NCU04466 Cyanamide hydratase in Neurospora crassa

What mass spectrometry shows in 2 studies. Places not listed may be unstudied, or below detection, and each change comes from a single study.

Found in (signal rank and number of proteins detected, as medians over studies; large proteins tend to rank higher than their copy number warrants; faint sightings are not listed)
conidia: #1300 of 3600 (1 study)
mycelium: #1700 of 3600 (1 study)
cultured cells: #1800 of 3600 (1 study)